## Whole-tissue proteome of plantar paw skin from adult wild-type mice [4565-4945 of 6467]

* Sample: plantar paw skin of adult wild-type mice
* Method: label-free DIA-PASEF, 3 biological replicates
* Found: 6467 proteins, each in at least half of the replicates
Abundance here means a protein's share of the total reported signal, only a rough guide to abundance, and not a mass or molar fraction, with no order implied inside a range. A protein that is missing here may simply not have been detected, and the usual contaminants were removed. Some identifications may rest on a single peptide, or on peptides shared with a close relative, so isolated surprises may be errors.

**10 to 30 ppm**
gene,protein
A1bg,Alpha-1B-glycoprotein
Aaas,Aladin
Aamdc,Mth938 domain-containing protein
Abcd1,ATP-binding cassette sub-family D member 1
Acp5,Tartrate-resistant acid phosphatase type 5
Acsl3,Fatty acid CoA ligase Acsl3
Adck1,AarF domain-containing protein kinase 1
Aftph,Aftiphilin
Agap1,"Arf-GAP with GTPase, ANK repeat and PH domain-containing protein 1"
Agap3,"Arf-GAP with GTPase, ANK repeat and PH domain-containing protein 3"
Agpat2,1-acyl-sn-glycerol-3-phosphate acyltransferase beta
Agpat5,1-acyl-sn-glycerol-3-phosphate acyltransferase epsilon
Aifm2,Ferroptosis suppressor protein 1
Ak4,"Adenylate kinase 4, mitochondrial"
Akr1c13,Aldo-keto reductase family 1 member C13
Akt1s1,Proline-rich AKT1 substrate 1
Aktip,AKT-interacting protein
Aldh3b1,Aldehyde dehydrogenase family 3 member B1
Alg3,"Dol-P-Man:Man(5)GlcNAc(2)-PP-Dol alpha-1,3-mannosyltransferase"
Alkbh3,Alpha-ketoglutarate-dependent dioxygenase alkB homolog 3
Alox15,Polyunsaturated fatty acid lipoxygenase ALOX15
Anapc4,Anaphase-promoting complex subunit 4
Angptl7,Angiopoietin-related protein 7
Ap1s3,AP-1 complex subunit sigma-3
Apbb1ip,Amyloid beta A4 precursor protein-binding family B member 1-interacting protein
Aptx,Aprataxin
Arhgap24,Rho GTPase-activating protein 24
Arhgap35,Rho GTPase-activating protein 35
Arih2,E3 ubiquitin-protein ligase ARIH2
Armt1,Damage-control phosphatase ARMT1
Atf7ip,Activating transcription factor 7-interacting protein 1
Atg16l1,Autophagy-related protein 16-1
Atp11b,Phospholipid-transporting ATPase IF
Atp2c1,Calcium-transporting ATPase type 2C member 1
Atp9b,Probable phospholipid-transporting ATPase IIB
Bckdhb,"2-oxoisovalerate dehydrogenase subunit beta, mitochondrial"
Bcl9l,B-cell CLL/lymphoma 9-like protein
Bin3,Bridging integrator 3
Bmp1,Bone morphogenetic protein 1
Bola2,BolA-like protein 2
Borcs6,BLOC-1-related complex subunit 6
C5ar1,C5a anaphylatoxin chemotactic receptor 1
Cadps,Calcium-dependent secretion activator 1
Cand2,Cullin-associated NEDD8-dissociated protein 2
Carmil2,"Capping protein, Arp2/3 and myosin-I linker protein 2"
Casp6,Caspase-6
Ccdc12,Coiled-coil domain-containing protein 12
Ccnh,Cyclin-H
Cdc40,Pre-mRNA-processing factor 17
Cdkn1b,Cyclin-dependent kinase inhibitor 1B
Cebpb,CCAAT/enhancer-binding protein beta
Celsr2,Cadherin EGF LAG seven-pass G-type receptor 2
Chic2,Cysteine-rich hydrophobic domain-containing protein 2
Clec2d,C-type lectin domain family 2 member D
Clic6,Chloride intracellular channel protein 6
Cln8,Protein CLN8
Cmss1,Protein CMSS1
Coa7,Cytochrome c oxidase assembly factor 7
Col4a1,Collagen alpha-1(IV) chain
Coq3,"Ubiquinone biosynthesis O-methyltransferase, mitochondrial"
Cpb2,Carboxypeptidase B2
Cpne8,Copine-8
Cpsf3,Cleavage and polyadenylation specificity factor subunit 3
Cradd,Death domain-containing protein CRADD
Creld1,Protein disulfide isomerase Creld1
Ctdspl2,CTD small phosphatase-like protein 2
Ctr9,RNA polymerase-associated protein CTR9 homolog
Custos,Protein CUSTOS
Cwc25,Pre-mRNA-splicing factor CWC25 homolog
Cyb5r4,Cytochrome b5 reductase 4
Cyp2j6,Cytochrome P450 2J6
Cyp39a1,24-hydroxycholesterol 7-alpha-hydroxylase
D17h6s53e,Uncharacterized protein C6orf47 homolog
Dcaf1,DDB1- and CUL4-associated factor 1
Dcaf5,DDB1- and CUL4-associated factor 5
Dcxr,L-xylulose reductase
Ddb2,DNA damage-binding protein 2
Ddx28,Probable ATP-dependent RNA helicase DDX28
Ddx31,ATP-dependent DNA helicase DDX31
Ddx3y,ATP-dependent RNA helicase DDX3Y
Ddx52,Probable ATP-dependent RNA helicase DDX52
Dhx32,Putative pre-mRNA-splicing factor ATP-dependent RNA helicase DHX32
Dimt1,Dimethyladenosine transferase
Dkkl1,Dickkopf-like protein 1
Dmtn,Dematin
Dnaaf10,Dynein axonemal assembly factor 10
Dnaja4,DnaJ homolog subfamily A member 4
Dnajc10,DnaJ homolog subfamily C member 10
Dnase1l3,Deoxyribonuclease gamma
Dpp8,Dipeptidyl peptidase 8
Dusp11,RNA/RNP complex-1-interacting phosphatase
Efnb2,Ephrin-B2
Eif2ak2,"Interferon-induced, double-stranded RNA-activated protein kinase"
Enpep,Glutamyl aminopeptidase
Enpp6,Glycerophosphocholine cholinephosphodiesterase ENPP6
Ep400,E1A-binding protein p400
Epb42,Protein 4.2
Epcam,Epithelial cell adhesion molecule
Epha4,Ephrin type-A receptor 4
Ephb6,Ephrin type-B receptor 6
Ergic2,Endoplasmic reticulum-Golgi intermediate compartment protein 2
Eri1,3'-5' exoribonuclease 1
Esf1,ESF1 homolog
Exog,"Nuclease EXOG, mitochondrial"
Exosc2,Exosome complex component RRP4
Fam91a1,Protein FAM91A1
Fbxo7,F-box only protein 7
Fdx2,"Ferredoxin-2, mitochondrial"
Fer,Tyrosine-protein kinase Fer
Fhip1a,FHF complex subunit HOOK-interacting protein 1A
Folr2,Folate receptor beta
Galns,N-acetylgalactosamine-6-sulfatase
Galnt2,Polypeptide N-acetylgalactosaminyltransferase 2
Gamt,Guanidinoacetate N-methyltransferase
Gba2,Non-lysosomal glucosylceramidase
Gmpr2,GMP reductase 2
Gng12,Guanine nucleotide-binding protein G(I)/G(S)/G(O) subunit gamma-12
Gnl3l,Guanine nucleotide-binding protein-like 3-like protein
Golga3,Golgin subfamily A member 3
Gorab,RAB6-interacting golgin
Gpr108,Protein GPR108
Gpr89,Golgi pH regulator
Grsf1,G-rich sequence factor 1
Gtf2a2,Transcription initiation factor IIA subunit 2
Gtf2h2,General transcription factor IIH subunit 2
Gtf3c5,General transcription factor 3C polypeptide 5
Hbb-b2,Hemoglobin subunit beta-2
Heatr5b,HEAT repeat-containing protein 5B
Helb,DNA helicase B
Hkdc1,Hexokinase HKDC1
Ifi204,Interferon-activable protein 204
Ifi35,Interferon-induced 35 kDa protein homolog
Igfals,Insulin-like growth factor-binding protein complex acid labile subunit
Inpp5k,Inositol polyphosphate 5-phosphatase K
Ints10,Integrator complex subunit 10
Ints6,Integrator complex subunit 6
Ipo11,Importin-11
Irf2bp1,Interferon regulatory factor 2-binding protein 1
Irf3,Interferon regulatory factor 3
Irgm1,Immunity-related GTPase family M protein 1
Itgb3,Integrin beta-3
Jph2,Junctophilin-2
Jpt1,Jupiter microtubule associated homolog 1
Kcnab2,Voltage-gated potassium channel subunit beta-2
Kctd1,BTB/POZ domain-containing protein KCTD1
Kdm3a/Kdm3b,Lysine-specific demethylase 3A
Kif1b,Kinesin-like protein KIF1B
Kifc1,Kinesin-like protein KIFC1
Kifc3,Kinesin-like protein KIFC3
Klhl18,Kelch-like protein 18
Kntc1,Kinetochore-associated protein 1
Kti12,Protein KTI12 homolog
Lhpp,Phospholysine phosphohistidine inorganic pyrophosphate phosphatase
Limd1,LIM domain-containing protein 1
Lrch3,DISP complex protein LRCH3
Lrrc28,Leucine-rich repeat-containing protein 28
Lrrc8e,Volume-regulated anion channel subunit LRRC8E
Lsg1,Large subunit GTPase 1 homolog
Ltv1,Protein LTV1 homolog
Lyn,Tyrosine-protein kinase Lyn
Lysmd2,LysM and putative peptidoglycan-binding domain-containing protein 2
Magi1,"Membrane-associated guanylate kinase, WW and PDZ domain-containing protein 1"
Man2b2,Epididymis-specific alpha-mannosidase
Map3k11,Mitogen-activated protein kinase kinase kinase 11
Mapk12,Mitogen-activated protein kinase 12
Mapt,Microtubule-associated protein tau
Mau2,MAU2 chromatid cohesion factor homolog
Mboat2,Membrane-bound glycerophospholipid O-acyltransferase 2
Mcm3ap,Germinal-center associated nuclear protein
Mdc1,Mediator of DNA damage checkpoint protein 1
Metap1d,"Methionine aminopeptidase 1D, mitochondrial"
Mettl14,N(6)-adenosine-methyltransferase non-catalytic subunit METTL14
Mettl2,tRNA N(3)-cytidine methyltransferase METTL2
Mgat1,"Alpha-1,3-mannosyl-glycoprotein 2-beta-N-acetylglucosaminyltransferase"
Mical3,[F-actin]-monooxygenase MICAL3
Mif4gd,MIF4G domain-containing protein
Minpp1,Multiple inositol polyphosphate phosphatase 1
Mitd1,MIT domain-containing protein 1
Mkln1,Muskelin
Mmaa,"Methylmalonic aciduria type A homolog, mitochondrial"
Mms19,MMS19 nucleotide excision repair protein homolog
Mndal,Myeloid cell nuclear differentiation antigen-like protein
Mocs1,Molybdenum cofactor biosynthesis protein 1
Mocs3,Adenylyltransferase and sulfurtransferase MOCS3
Mon1a,Vacuolar fusion protein MON1 homolog A
Morc3,MORC family CW-type zinc finger protein 3
Mov10,Putative helicase MOV-10
Mrpl11,Large ribosomal subunit protein uL11m
Mrpl12,Large ribosomal subunit protein bL12m
Mrpl21,Large ribosomal subunit protein bL21m
Mrpl30,Large ribosomal subunit protein uL30m
Mrpl4,Large ribosomal subunit protein uL4m
Mrpl44,Large ribosomal subunit protein mL44
Mrpl48,Large ribosomal subunit protein mL48
Mrpl55,Large ribosomal subunit protein mL55
Mrpl58,Large ribosomal subunit protein mL62
Mrps11,Small ribosomal subunit protein uS11m
Mrps16,Small ribosomal subunit protein bS16m
Mrps23,Small ribosomal subunit protein mS23
Mrps24,Small ribosomal subunit protein uS3m
Mrps34,Small ribosomal subunit protein mS34
Mrps6,Small ribosomal subunit protein bS6m
Muc15,Mucin-15
Mup4,Major urinary protein 4
Mxra8,Matrix remodeling-associated protein 8
Myo5b,Unconventional myosin-Vb
Nadk,NAD kinase
Ncdn,Neurochondrin
Ncf2,Neutrophil cytosol factor 2
Nelfa,Negative elongation factor A
Nfatc2,"Nuclear factor of activated T-cells, cytoplasmic 2"
Nfatc2ip,NFATC2-interacting protein
Nipsnap1,Protein NipSnap homolog 1
Nle1,Notchless protein homolog 1
Nol3,Nucleolar protein 3
Nol9,Polynucleotide 5'-hydroxyl-kinase NOL9
Nop14,Nucleolar protein 14
Nrap,Nebulin-related-anchoring protein
Nrf1,Nuclear respiratory factor 1
Nsmce2,E3 SUMO-protein ligase NSE2
Nsun6,tRNA (cytosine(72)-C(5))-methyltransferase NSUN6
Nudt17,m7GpppN-mRNA hydrolase NUDT17
Odr4,Protein odr-4 homolog
Ofd1,Centriole and centriolar satellite protein OFD1
Opa3,Optic atrophy 3 protein homolog
Otulin,Ubiquitin thioesterase otulin
P2rx7,P2X purinoceptor 7
P3h4,Endoplasmic reticulum protein SC65
Padi2,Protein-arginine deiminase type-2
Parg,Poly(ADP-ribose) glycohydrolase
Patl1,Protein PAT1 homolog 1
Paxbp1,PAX3- and PAX7-binding protein 1
Pbx1,Pre-B-cell leukemia transcription factor 1
Pctp,Phosphatidylcholine transfer protein
Pdcd2,Programmed cell death protein 2
Pdgfra,Platelet-derived growth factor receptor alpha
Pex3,Peroxisomal biogenesis factor 3
Phip,PH-interacting protein
Phka1,"Phosphorylase b kinase regulatory subunit alpha, skeletal muscle isoform"
Phkb,Phosphorylase b kinase regulatory subunit beta
Phldb1,Pleckstrin homology-like domain family B member 1
Pi4kb,Phosphatidylinositol 4-kinase beta
Pigu,GPI-anchor transamidase component PIGU
Pisd,"Phosphatidylserine decarboxylase proenzyme, mitochondrial"
Plek2,Pleckstrin-2
Plekha7,Pleckstrin homology domain-containing family A member 7
Pnpla2,Patatin-like phospholipase domain-containing protein 2
Pofut2,GDP-fucose protein O-fucosyltransferase 2
Poglut1,Protein O-glucosyltransferase 1
Poglut3,Protein O-glucosyltransferase 3
Pola1,DNA polymerase alpha catalytic subunit
Polr1b,DNA-directed RNA polymerase I subunit RPA2
Pop4,Ribonuclease P protein subunit p29
Ppil3,Peptidyl-prolyl cis-trans isomerase-like 3
Ppp1r11,E3 ubiquitin-protein ligase PPP1R11
Ppp6r2,Serine/threonine-protein phosphatase 6 regulatory subunit 2
Prim1,DNA primase small subunit
Prkab2,5'-AMP-activated protein kinase subunit beta-2
Prmt9,Protein arginine N-methyltransferase 9
Psmb10,Proteasome subunit beta type-10
Pstk,L-seryl-tRNA(Sec) kinase
Pstpip2,Proline-serine-threonine phosphatase-interacting protein 2
Ptpmt1,Phosphatidylglycerophosphatase and protein-tyrosine phosphatase 1
Ptpn2,Tyrosine-protein phosphatase non-receptor type 2
Ptpre,Receptor-type tyrosine-protein phosphatase epsilon
Ptprz1,Receptor-type tyrosine-protein phosphatase zeta
Pum1,Pumilio homolog 1
Qpct,Glutaminyl-peptide cyclotransferase
Qtrt1,Queuine tRNA-ribosyltransferase catalytic subunit 1
Rab27a,Ras-related protein Rab-27A
Rab3il1,Guanine nucleotide exchange factor for Rab-3A
Rab5if,GEL complex subunit OPTI
Rabac1,Prenylated Rab acceptor protein 1
Rarg,Retinoic acid receptor gamma
Rasa3,Ras GTPase-activating protein 3
Rbbp6,E3 ubiquitin-protein ligase RBBP6
Rbp4,Retinol-binding protein 4
Rbp7,Retinoid-binding protein 7
Rdh10,Retinol dehydrogenase 10
Rdh13,Retinol dehydrogenase 13
Reck,Reversion-inducing cysteine-rich protein with Kazal motifs
Recql,ATP-dependent DNA helicase Q1
Rfc1,Replication factor C subunit 1
Rft1,Man(5)GlcNAc(2)-PP-dolichol translocation protein RFT1
Rhbdf2,Inactive rhomboid protein 2
Rhob,Rho-related GTP-binding protein RhoB
Rnf25,E3 ubiquitin-protein ligase RNF25
Rnf31,E3 ubiquitin-protein ligase RNF31
Rpp38,Ribonuclease P protein subunit p38
Rps6kb1,Ribosomal protein S6 kinase beta-1
Rptor,Regulatory-associated protein of mTOR
Rusf1,RUS family member 1
Saal1,Protein SAAL1
Safb2,Scaffold attachment factor B2
Sbspon,Somatomedin-B and thrombospondin type-1 domain-containing protein
Scrn1,Secernin-1
Sdcbp,Syntenin-1
Sdr42e1,Short-chain dehydrogenase/reductase family 42E member 1
Sec22a,Vesicle-trafficking protein SEC22a
Sfxn5,Sideroflexin-5
Sgms1,Phosphatidylcholine:ceramide cholinephosphotransferase 1
Sh3bgrl2,SH3 domain-binding glutamic acid-rich-like protein 2
Sh3d19,SH3 domain-containing protein 19
Sik3,Serine/threonine-protein kinase SIK3
Sipa1l3,Signal-induced proliferation-associated 1-like protein 3
Slc12a7,Solute carrier family 12 member 7
Slc15a1,Solute carrier family 15 member 1
Slc16a7,Monocarboxylate transporter 2
Slc33a1,Acetyl-coenzyme A transporter 1
Slc35b2,Adenosine 3'-phospho 5'-phosphosulfate transporter 1
Slc38a10,Solute carrier family 38 member 10
Slc66a2,Solute carrier family 66 member 2
Slc6a4,Sodium-dependent serotonin transporter
Slc7a1,High affinity cationic amino acid transporter 1
Smg8,Nonsense-mediated mRNA decay factor SMG8
Smpdl3a,Cyclic GMP-AMP phosphodiesterase SMPDL3A
Smyd3,Histone-lysine N-methyltransferase SMYD3
Snap91,Clathrin coat assembly protein AP180
Snip1,Smad nuclear-interacting protein 1
Snrnp27,U4/U6.U5 small nuclear ribonucleoprotein 27 kDa protein
Sos1,Son of sevenless homolog 1
Spata5,
Spg7,Mitochondrial inner membrane m-AAA protease component paraplegin
St14,Suppressor of tumorigenicity 14 protein homolog
Stk25,Serine/threonine-protein kinase 25
Stk3,Serine/threonine-protein kinase 3
Strada,STE20-related kinase adapter protein alpha
Surf1,Surfeit locus protein 1
Syn2,Synapsin-2
Synpo2l,Synaptopodin 2-like protein
Tap1,Antigen peptide transporter 1
Tars3,"Threonine--tRNA ligase 2, cytoplasmic"
Tbc1d8b,TBC1 domain family member 8B
Tbl1x,F-box-like/WD repeat-containing protein TBL1X
Tcf25,Ribosome quality control complex subunit TCF25
Tgfb1i1,Transforming growth factor beta-1-induced transcript 1 protein
Tle5,TLE family member 5
Tmem168,Transmembrane protein 168
Tmem245,Transmembrane protein 245
Tmem38b,Trimeric intracellular cation channel type B
Tnip1,TNFAIP3-interacting protein 1
Tomm20,Mitochondrial import receptor subunit TOM20 homolog
Tp53rk,
Trappc10,Trafficking protein particle complex subunit 10
Trappc12,Trafficking protein particle complex subunit 12
Trappc2,Trafficking protein particle complex subunit 2
Trim3,Tripartite motif-containing protein 3
Trim33,E3 ubiquitin-protein ligase TRIM33
Trim41,E3 ubiquitin-protein ligase TRIM41
Trmt10a,tRNA methyltransferase 10 homolog A
Trmt10c,tRNA methyltransferase 10 homolog C
Tssc4,U5 small nuclear ribonucleoprotein TSSC4
Ttc21b,Tetratricopeptide repeat protein 21B
Ttc7a,Tetratricopeptide repeat protein 7A
Tti1,TELO2-interacting protein 1 homolog
Ttyh1,Protein tweety homolog 1
Txn2,"Thioredoxin, mitochondrial"
Txndc15,Thioredoxin domain-containing protein 15
Ube2f,NEDD8-conjugating enzyme UBE2F
Ubtd1,Ubiquitin domain-containing protein 1
Uhrf2,E3 ubiquitin-protein ligase UHRF2
Ulk3,Serine/threonine-protein kinase ULK3
Use1,Vesicle transport protein USE1
Usf2,Upstream stimulatory factor 2
Utp25,U3 small nucleolar RNA-associated protein 25 homolog
Utp3,Something about silencing protein 10
Utp4,U3 small nucleolar RNA-associated protein 4 homolog
Vps41,Vacuolar protein sorting-associated protein 41 homolog
Wdr3,WD repeat-containing protein 3
Wdr33,pre-mRNA 3' end processing protein WDR33
Wdr7,WD repeat-containing protein 7
Wipi1,WD repeat domain phosphoinositide-interacting protein 1
Yars2,"Tyrosine--tRNA ligase, mitochondrial"
Ylpm1,YLP motif-containing protein 1
Yrdc,Threonylcarbamoyl-AMP synthase
Zc3h4,Zinc finger CCCH domain-containing protein 4
Zdhhc20,Palmitoyltransferase ZDHHC20
Zfhx4,Zinc finger homeobox protein 4
Zfyve19,Abscission/NoCut checkpoint regulator
Znf219,Zinc finger protein 219
Zranb2,Zinc finger Ran-binding domain-containing protein 2